cops2 COP9 signalosome complex subunit 2, Danio rerio

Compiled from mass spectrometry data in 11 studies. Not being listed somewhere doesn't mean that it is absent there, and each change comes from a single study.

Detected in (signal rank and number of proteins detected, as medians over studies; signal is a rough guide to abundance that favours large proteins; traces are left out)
* retina [#220 of 1300 (1 study)]
* sperm [#560 of 4700 (1 study)]
* testis [#440 of 1100 (1 study)]
* brain [#420 of 800 (1 study)]
* liver [#1300 of 5200 (1 study)]
* ventricle [#1400 of 5000 (1 study)]
* atrium [#1500 of 5300 (1 study)]
* PAC2 cells [#1700 of 6400 (1 study)]
* embryo [#1900 of 7700 (1 study)]
* eye [#1200 of 2700 (1 study)]
* larva [#1900 of 6000 (1 study)]
* larval trunk [#2100 of 5700 (1 study)]